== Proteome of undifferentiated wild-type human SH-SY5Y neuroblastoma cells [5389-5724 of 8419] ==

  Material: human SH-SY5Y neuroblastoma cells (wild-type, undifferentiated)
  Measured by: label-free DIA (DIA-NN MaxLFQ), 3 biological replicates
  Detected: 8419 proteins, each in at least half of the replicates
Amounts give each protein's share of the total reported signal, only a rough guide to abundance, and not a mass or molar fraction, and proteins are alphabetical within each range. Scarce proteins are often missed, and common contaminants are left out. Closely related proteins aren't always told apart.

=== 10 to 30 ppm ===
gene	protein id	name
ABHD5	Q8WTS1	1-acylglycerol-3-phosphate O-acyltransferase ABHD5
ADA	P00813	Adenosine deaminase
ADARB1	P78563	Double-stranded RNA-specific editase 1
ADAT1	Q9BUB4	tRNA-specific adenosine deaminase 1
ADGRA2	Q96PE1	Adhesion G protein-coupled receptor A2
ADGRG1	Q9Y653	Adhesion G-protein coupled receptor G1
AKAP11	Q9UKA4	A-kinase anchor protein 11
AKAP6	Q13023	A-kinase anchor protein 6
ALS2	Q96Q42	Alsin
ANKIB1	Q9P2G1	Ankyrin repeat and IBR domain-containing protein 1
ANKRD40	Q6AI12	Ankyrin repeat domain-containing protein 40
ANKZF1	Q9H8Y5	tRNA endonuclease ANKZF1
AP1AR	Q63HQ0	AP-1 complex-associated regulatory protein
AP4B1	Q9Y6B7	AP-4 complex subunit beta-1
AP4M1	O00189	AP-4 complex subunit mu-1
APLF	Q8IW19	Aprataxin and PNK-like factor
ARMH3	Q5T2E6	Armadillo-like helical domain-containing protein 3
ATG101	Q9BSB4	Autophagy-related protein 101
AUH	Q13825	Methylglutaconyl-CoA hydratase, mitochondrial
B4GALT5	O43286	Beta-1,4-galactosyltransferase 5
BACE1	P56817	Beta-secretase 1
BANP	Q8N9N5	Protein BANP
BCAS3	Q9H6U6	BCAS3 microtubule associated cell migration factor
BCL9L	Q86UU0	B-cell CLL/lymphoma 9-like protein
BDH1	Q02338	D-beta-hydroxybutyrate dehydrogenase, mitochondrial
BRAP	Q7Z569	BRCA1-associated protein
BRMS1L	Q5PSV4	Breast cancer metastasis-suppressor 1-like protein
C1QTNF6	Q9BXI9	Complement C1q tumor necrosis factor-related protein 6
CA5B	Q9Y2D0	Carbonic anhydrase 5B, mitochondrial
CACHD1	Q5VU97	VWFA and cache domain-containing protein 1
CAMLG	P49069	Guided entry of tail-anchored proteins factor CAMLG
CARMIL1	Q5VZK9	F-actin-uncapping protein LRRC16A
CD58	P19256	Lymphocyte function-associated antigen 3
CERCAM	Q5T4B2	Inactive glycosyltransferase 25 family member 3
CERK	Q8TCT0	Ceramide kinase
CFAP97	Q9P2B7	Cilia- and flagella-associated protein 97
CHD2	O14647	Chromodomain-helicase-DNA-binding protein 2
CHD3	Q12873	Chromodomain-helicase-DNA-binding protein 3
CHD8	Q9HCK8	Chromodomain-helicase-DNA-binding protein 8
CHSY1	Q86X52	Chondroitin sulfate synthase 1
CIAO2A	Q9H5X1	Cytosolic iron-sulfur assembly component 2A
CKLF	Q9UBR5	Chemokine-like factor
CKMT1A	P12532	Creatine kinase U-type, mitochondrial
CNN1	P51911	Calponin-1
COA1	Q9GZY4	Cytochrome c oxidase assembly factor 1 homolog
COLEC12	Q5KU26	Collectin-12
COQ8B	Q96D53	Atypical kinase COQ8B, mitochondrial
COX16	Q9P0S2	Cytochrome c oxidase assembly protein COX16 homolog, mitochondrial
CPTP	Q5TA50	Ceramide-1-phosphate transfer protein
CSTF2T	Q9H0L4	Cleavage stimulation factor subunit 2 tau variant
CTSF	Q9UBX1	Cathepsin F
CTSL	P07711	Procathepsin L
CUL7	Q14999	Cullin-7
CYBA	P13498	Cytochrome b-245 light chain
DCLK1	O15075	Serine/threonine-protein kinase DCLK1
DCP1A	Q9NPI6	mRNA-decapping enzyme 1A
DENND6A	Q8IWF6	Protein DENND6A
DGCR8	Q8WYQ5	Microprocessor complex subunit DGCR8
DHRS11	Q6UWP2	Dehydrogenase/reductase SDR family member 11
DHRS13	Q6UX07	Dehydrogenase/reductase SDR family member 13
DHX35	Q9H5Z1	Probable ATP-dependent RNA helicase DHX35
DIP2A	Q14689	Disco-interacting protein 2 homolog A
DMPK	Q09013	Myotonin-protein kinase
DOCK9	Q9BZ29	Dedicator of cytokinesis protein 9
DPY19L4	Q7Z388	Probable C-mannosyltransferase DPY19L4
DPYD	Q12882	Dihydropyrimidine dehydrogenase [NADP(+)]
DSE	Q9UL01	Dermatan-sulfate epimerase
DSN1	Q9H410	Kinetochore-associated protein DSN1 homolog
DTX3	Q8N9I9	Probable E3 ubiquitin-protein ligase DTX3
DXO	O77932	Decapping and exoribonuclease protein
E4F1	Q66K89	Transcription factor E4F1
ELAC1	Q9H777	Zinc phosphodiesterase ELAC protein 1
ELOVL4	Q9GZR5	Very long chain fatty acid elongase 4
ENOSF1	Q7L5Y1	Mitochondrial enolase superfamily member 1
EP300	Q09472	Histone acetyltransferase p300
EP400	Q96L91	E1A-binding protein p400
EPG5	Q9HCE0	Ectopic P granules protein 5 homolog
EPHB2	P29323	Ephrin type-B receptor 2
EPHB3	P54753	Ephrin type-B receptor 3
ERCC4	Q92889	DNA repair endonuclease XPF
EXD2	Q9NVH0	Exonuclease 3'-5' domain-containing protein 2
EXOG	Q9Y2C4	Nuclease EXOG, mitochondrial
FAM168A	Q92567	Protein FAM168A
FAM234A	Q9H0X4	Protein FAM234A
FAM3A	P98173	Protein FAM3A
FARP2	O94887	FERM, ARHGEF and pleckstrin domain-containing protein 2
FAT1	Q14517	Protocadherin Fat 1
FBXO11	Q86XK2	F-box only protein 11
FBXO45	P0C2W1	F-box/SPRY domain-containing protein 1
FKBP14	Q9NWM8	Peptidyl-prolyl cis-trans isomerase FKBP14
FRMD5	Q7Z6J6	FERM domain-containing protein 5
FURIN	P09958	Furin
FZD6	O60353	Frizzled-6
GALK2	Q01415	N-acetylgalactosamine kinase
GAMT	Q14353	Guanidinoacetate N-methyltransferase
GAP43	P17677	Neuromodulin
GCAT	O75600	2-amino-3-ketobutyrate coenzyme A ligase, mitochondrial
GGT7	Q9UJ14	Glutathione hydrolase 7
GIGYF1	O75420	GRB10-interacting GYF protein 1
GLCCI1	Q86VQ1	Glucocorticoid-induced transcript 1 protein
GLE1	Q53GS7	mRNA export factor GLE1
GNPTG	Q9UJJ9	N-acetylglucosamine-1-phosphotransferase subunit gamma
GORAB	Q5T7V8	RAB6-interacting golgin
GORASP1	Q9BQQ3	Golgi reassembly-stacking protein 1
GPR108	Q9NPR9	Protein GPR108
GPRASP2	Q96D09	G-protein coupled receptor-associated sorting protein 2
GREM1	O60565	Gremlin-1
GSKIP	Q9P0R6	GSK3B-interacting protein
GTPBP6	O43824	Putative GTP-binding protein 6
GUF1	Q8N442	Translation factor GUF1, mitochondrial
HACL1	Q9UJ83	2-hydroxyacyl-CoA lyase 1
HAUS3	Q68CZ6	HAUS augmin-like complex subunit 3
HERC1	Q15751	Probable E3 ubiquitin-protein ligase HERC1
HIRA	P54198	Protein HIRA
HPS5	Q9UPZ3	BLOC-2 complex member HPS5
IGSF3	O75054	Immunoglobulin superfamily member 3
IL6ST	P40189	Interleukin-6 receptor subunit beta
INO80	Q9ULG1	Chromatin-remodeling ATPase INO80
IREB2	P48200	Iron-responsive element-binding protein 2
ISL1	P61371	Insulin gene enhancer protein ISL-1
ITFG2	Q969R8	KICSTOR complex protein ITFG2
ITGA11	Q9UKX5	Integrin alpha-11
JAGN1	Q8N5M9	Protein jagunal homolog 1
KAT6B	Q8WYB5	Histone acetyltransferase KAT6B
KAZN	Q674X7	Kazrin
KDM4A	O75164	Lysine-specific demethylase 4A
KDM5B	Q9UGL1	Lysine-specific demethylase 5B
KDM5C	P41229	Lysine-specific demethylase 5C
KIF3C	O14782	Kinesin-like protein KIF3C
KPTN	Q9Y664	KICSTOR complex protein kaptin
LAMA4	Q16363	Laminin subunit alpha-4
LAMB2	P55268	Laminin subunit beta-2
LATS1	O95835	Serine/threonine-protein kinase LATS1
LCMT2	O60294	tRNA wybutosine-synthesizing protein 4
LDLRAP1	Q5SW96	Low density lipoprotein receptor adapter protein 1
LIMK1	P53667	LIM domain kinase 1
LIN54	Q6MZP7	Protein lin-54 homolog
LIN9	Q5TKA1	Protein lin-9 homolog
LMBR1	Q8WVP7	Limb region 1 protein homolog
LPCAT4	Q643R3	Lysophospholipid acyltransferase LPCAT4
LRATD2	Q96KN1	Protein LRATD2
LRRC8D	Q7L1W4	Volume-regulated anion channel subunit LRRC8D
LYSMD1	Q96S90	LysM and putative peptidoglycan-binding domain-containing protein 1
MAF1	Q9H063	Repressor of RNA polymerase III transcription MAF1 homolog
MALSU1	Q96EH3	Mitochondrial assembly of ribosomal large subunit protein 1
MAP3K3	Q99759	Mitogen-activated protein kinase kinase kinase 3
MAPDA	Q6DHV7	N6-Methyl-AMP deaminase
MAPT	P10636	Microtubule-associated protein tau
MARCHF6	O60337	E3 ubiquitin-protein ligase MARCHF6
MARS2	Q96GW9	Methionine--tRNA ligase, mitochondrial
MED23	Q9ULK4	Mediator of RNA polymerase II transcription subunit 23
MED27	Q6P2C8	Mediator of RNA polymerase II transcription subunit 27
MED30	Q96HR3	Mediator of RNA polymerase II transcription subunit 30
MEN1	O00255	Menin
METTL8	Q9H825	tRNA N(3)-cytidine methyltransferase METTL8, mitochondrial
MEX3D	Q86XN8	RNA-binding protein MEX3D
MFHAS1	Q9Y4C4	Malignant fibrous histiocytoma-amplified sequence 1
MGAT4B	Q9UQ53	Alpha-1,3-mannosyl-glycoprotein 4-beta-N-acetylglucosaminyltransferase B
MIB1	Q86YT6	E3 ubiquitin-protein ligase MIB1
MIDEAS	Q6PJG2	Mitotic deacetylase-associated SANT domain protein
MITD1	Q8WV92	MIT domain-containing protein 1
MMS22L	Q6ZRQ5	Protein MMS22-like
MOSPD2	Q8NHP6	Motile sperm domain-containing protein 2
MPP1	Q00013	55 kDa erythrocyte membrane protein
MPV17L2	Q567V2	Mpv17-like protein 2
MRPL51	Q4U2R6	Large ribosomal subunit protein mL51
MSI1	O43347	RNA-binding protein Musashi homolog 1
MTERF4	Q7Z6M4	Transcription termination factor 4, mitochondrial
MTMR14	Q8NCE2	Phosphatidylinositol-3,5-bisphosphate 3-phosphatase MTMR14
MTO1	Q9Y2Z2	5-taurinomethyluridine-[tRNA] synthase subunit MTO1, mitochondrial
MTRR	Q9UBK8	Methionine synthase reductase
MTSS2	Q765P7	Protein MTSS 2
NACC2	Q96BF6	Nucleus accumbens-associated protein 2
NADK	O95544	NAD kinase
NCAPH2	Q6IBW4	Condensin-2 complex subunit H2
NDFIP2	Q9NV92	NEDD4 family-interacting protein 2
NDN	Q99608	Necdin
NDOR1	Q9UHB4	NADPH-dependent diflavin oxidoreductase 1
NDUFAF1	Q9Y375	Complex I intermediate-associated protein 30, mitochondrial
NDUFS8	O00217	NADH dehydrogenase [ubiquinone] iron-sulfur protein 8, mitochondrial
NEK1	Q96PY6	Serine/threonine-protein kinase Nek1
NEK3	P51956	Serine/threonine-protein kinase Nek3
NEK4	P51957	Serine/threonine-protein kinase Nek4
NFIX	Q14938	Nuclear factor 1 X-type
NFYC	Q13952	Nuclear transcription factor Y subunit gamma
NKIRAS1	Q9NYS0	NF-kappa-B inhibitor-interacting Ras-like protein 1
NKIRAS2	Q9NYR9	NF-kappa-B inhibitor-interacting Ras-like protein 2
NOL4L	Q96MY1	Nucleolar protein 4-like
NOTCH1	P46531	Neurogenic locus notch homolog protein 1
NOTCH3	Q9UM47	Neurogenic locus notch homolog protein 3
NSRP1	Q9H0G5	Nuclear speckle splicing regulatory protein 1
NUBPL	Q8TB37	Iron-sulfur cluster transfer protein NUBPL
NUFIP1	Q9UHK0	FMR1-interacting protein NUFIP1
OPHN1	O60890	Oligophrenin-1
OS9	Q13438	Protein OS-9
OSBPL6	Q9BZF3	Oxysterol-binding protein-related protein 6
PANX1	Q96RD7	Pannexin-1
PATZ1	Q9HBE1	POZ-, AT hook-, and zinc finger-containing protein 1
PBLD	P30039	Phenazine biosynthesis-like domain-containing protein
PBX1	P40424	Pre-B-cell leukemia transcription factor 1
PCGF3	Q3KNV8	Polycomb group RING finger protein 3
PCTP	Q9UKL6	Phosphatidylcholine transfer protein
PDSS1	Q5T2R2	All trans-polyprenyl-diphosphate synthase PDSS1
PDZRN3	Q9UPQ7	E3 ubiquitin-protein ligase PDZRN3
PEX6	Q13608	Peroxisomal ATPase PEX6
PHETA1	Q8N4B1	Sesquipedalian-1
PI4K2B	Q8TCG2	Phosphatidylinositol 4-kinase type 2-beta
PIAS2	O75928	E3 SUMO-protein ligase PIAS2
PIAS3	Q9Y6X2	E3 SUMO-protein ligase PIAS3
PIGG	Q5H8A4	GPI ethanolamine phosphate transferase 2, catalytic subunit
PIGH	Q14442	Phosphatidylinositol N-acetylglucosaminyltransferase subunit H
PIK3R1	P27986	Phosphatidylinositol 3-kinase regulatory subunit alpha
PIKFYVE	Q9Y2I7	1-phosphatidylinositol 3-phosphate 5-kinase
PISD	Q9UG56	Phosphatidylserine decarboxylase proenzyme, mitochondrial
PKMYT1	Q99640	Membrane-associated tyrosine- and threonine-specific cdc2-inhibitory kinase
PLEKHA2	Q9HB19	Pleckstrin homology domain-containing family A member 2
PLEKHM2	Q8IWE5	Pleckstrin homology domain-containing family M member 2
PMM1	Q92871	Phosphomannomutase 1
PNPLA8	Q9NP80	Calcium-independent phospholipase A2-gamma
POLR2I	P36954	DNA-directed RNA polymerase II subunit RPB9
POM121C	A8CG34	Nuclear envelope pore membrane protein POM 121C
POP5	Q969H6	Ribonuclease P/MRP protein subunit POP5
POT1	Q9NUX5	Protection of telomeres protein 1
PPP1R3D	O95685	Protein phosphatase 1 regulatory subunit 3D
PPP3CC	P48454	Serine/threonine-protein phosphatase 2B catalytic subunit gamma isoform
PRKD2	Q9BZL6	Serine/threonine-protein kinase D2
PRMT7	Q9NVM4	Protein arginine N-methyltransferase 7
PROCR	Q9UNN8	Endothelial protein C receptor
PRPF18	Q99633	Pre-mRNA-splicing factor 18
PRR11	Q96HE9	Proline-rich protein 11
PRR12	Q9ULL5	Proline-rich protein 12
PRSS23	O95084	Serine protease 23
PTDSS1	P48651	Phosphatidylserine synthase 1
PTPMT1	Q8WUK0	Phosphatidylglycerophosphatase and protein-tyrosine phosphatase 1
PTRH1	Q86Y79	Peptidyl-tRNA hydrolase
PXMP2	Q9NR77	Peroxisomal membrane protein 2
RAB3A	P20336	Ras-related protein Rab-3A
RAPGEF6	Q8TEU7	Rap guanine nucleotide exchange factor 6
RASSF2	P50749	Ras association domain-containing protein 2
RBFA	Q8N0V3	Putative ribosome-binding factor A, mitochondrial
RBSN	Q9H1K0	Rabenosyn-5
REPIN1	Q9BWE0	DNA-binding protein REPIN1
RHOBTB3	O94955	Rho-related BTB domain-containing protein 3
RNF14	Q9UBS8	E3 ubiquitin-protein ligase RNF14
RNF181	Q9P0P0	E3 ubiquitin-protein ligase RNF181
RPAIN	Q86UA6	RPA-interacting protein
RPS10P5	Q9NQ39	Putative ribosomal protein eS10-like
RPUSD3	Q6P087	Mitochondrial mRNA pseudouridine synthase RPUSD3
RUSC1	Q9BVN2	AP-4 complex accessory subunit RUSC1
S100A13	Q99584	Protein S100-A13
SARDH	Q9UL12	Sarcosine dehydrogenase, mitochondrial
SASS6	Q6UVJ0	Spindle assembly abnormal protein 6 homolog
SATB1	Q01826	DNA-binding protein SATB1
SDC2	P34741	Syndecan-2
SEC22A	Q96IW7	Vesicle-trafficking protein SEC22a
SELENOO	Q9BVL4	Protein adenylyltransferase SelO, mitochondrial
SEPHS2	Q99611	Selenide, water dikinase 2
SETD1A	O15047	Histone-lysine N-methyltransferase SETD1A
SGF29	Q96ES7	SAGA-associated factor 29
SH3BP5L	Q7L8J4	SH3 domain-binding protein 5-like
SHB	Q15464	SH2 domain-containing adapter protein B
SHISA4	Q96DD7	Protein shisa-4
SINHCAF	Q9NP50	SIN3-HDAC complex-associated factor
SIPA1L3	O60292	Signal-induced proliferation-associated 1-like protein 3
SIRT2	Q8IXJ6	NAD-dependent protein deacetylase sirtuin-2
SIX4	Q9UIU6	Homeobox protein SIX4
SKA3	Q8IX90	Spindle and kinetochore-associated protein 3
SLC25A19	Q9HC21	Mitochondrial thiamine pyrophosphate carrier
SLC25A30	Q5SVS4	Kidney mitochondrial carrier protein 1
SLC25A32	Q9H2D1	Solute carrier family 25 member 32
SLC30A6	Q6NXT4	Zinc transporter 6
SLC38A7	Q9NVC3	Sodium-coupled neutral amino acid transporter 7
SLC5A3	P53794	Sodium/myo-inositol cotransporter
SLIT2	O94813	Slit homolog 2 protein
SMARCD3	Q6STE5	SWI/SNF-related matrix-associated actin-dependent regulator of chromatin subfamily D member 3
SMG5	Q9UPR3	Nonsense-mediated mRNA decay factor SMG5
SPATA18	Q8TC71	Mitochondria-eating protein
SPEN	Q96T58	Msx2-interacting protein
SPG7	Q9UQ90	Mitochondrial inner membrane m-AAA protease component paraplegin
ST3GAL5	Q9UNP4	Lactosylceramide alpha-2,3-sialyltransferase
STK16	O75716	Serine/threonine-protein kinase 16
STON1	Q9Y6Q2	Stonin-1
SUMO3	P55854	Small ubiquitin-related modifier 3
SYNJ1	O43426	Synaptojanin-1
TAF5	Q15542	Transcription initiation factor TFIID subunit 5
TAF9B	Q9HBM6	Transcription initiation factor TFIID subunit 9B
TANC2	Q9HCD6	Protein TANC2
TANGO6	Q9C0B7	Transport and Golgi organization protein 6 homolog
TANK	Q92844	TRAF family member-associated NF-kappa-B activator
TBCK	Q8TEA7	TBC domain-containing protein kinase-like protein
TENT4B	Q8NDF8	Terminal nucleotidyltransferase 4B
TGFBRAP1	Q8WUH2	Transforming growth factor-beta receptor-associated protein 1
TGS1	Q96RS0	Trimethylguanosine synthase
THBS1	P07996	Thrombospondin-1
TIMM10	P62072	Mitochondrial import inner membrane translocase subunit Tim10
TIMP1	P01033	Metalloproteinase inhibitor 1
TINF2	Q9BSI4	TERF1-interacting nuclear factor 2
TMEM208	Q9BTX3	Transmembrane protein 208
TMEM68	Q96MH6	DGAT1/2-independent enzyme synthesizing storage lipids
TNFAIP8	O95379	Tumor necrosis factor alpha-induced protein 8
TOP3A	Q13472	DNA topoisomerase 3-alpha
TRIM11	Q96F44	E3 ubiquitin-protein ligase TRIM11
TRPT1	Q86TN4	tRNA 2'-phosphotransferase 1
TRUB2	O95900	Pseudouridylate synthase TRUB2, mitochondrial
TSEN2	Q8NCE0	tRNA-splicing endonuclease subunit Sen2
TSPAN4	O14817	Tetraspanin-4
TSR3	Q9UJK0	18S rRNA aminocarboxypropyltransferase
TTL	Q8NG68	Tubulin--tyrosine ligase
TXNDC15	Q96J42	Thioredoxin domain-containing protein 15
TYW1	Q9NV66	S-adenosyl-L-methionine-dependent tRNA 4-demethylwyosine synthase TYW1
UBE2L6	O14933	Ubiquitin/ISG15-conjugating enzyme E2 L6
UBTD1	Q9HAC8	Ubiquitin domain-containing protein 1
UBXN4	Q92575	UBX domain-containing protein 4
UIMC1	Q96RL1	BRCA1-A complex subunit RAP80
UNC5C	O95185	Netrin receptor UNC5C
USP53	Q70EK8	Ubiquitin carboxyl-terminal hydrolase 53
VHL	P40337	von Hippel-Lindau disease tumor suppressor
VPS26C	O14972	Vacuolar protein sorting-associated protein 26C
WDR45	Q9Y484	WD repeat domain phosphoinositide-interacting protein 4
WDR73	Q6P4I2	Integrator complex assembly factor WDR73
XIAP	P98170	E3 ubiquitin-protein ligase XIAP
ZBTB10	Q96DT7	Zinc finger and BTB domain-containing protein 10
ZBTB33	Q86T24	Transcriptional regulator Kaiso
ZCCHC9	Q8N567	Zinc finger CCHC domain-containing protein 9
ZER1	Q7Z7L7	Protein zer-1 homolog
ZFAND5	O76080	AN1-type zinc finger protein 5
ZFYVE27	Q5T4F4	Protrudin
ZGPAT	Q8N5A5	Zinc finger CCCH-type with G patch domain-containing protein
ZMYND11	Q15326	Zinc finger MYND domain-containing protein 11
ZNF316	A6NFI3	Zinc finger protein 316
ZNF462	Q96JM2	Zinc finger protein 462
ZNF48	Q96MX3	Zinc finger protein 48
ZNF574	Q6ZN55	Zinc finger protein 574
ZNF592	Q92610	Zinc finger protein 592
ZNF623	O75123	Zinc finger protein 623
ZNF800	Q2TB10	Zinc finger protein 800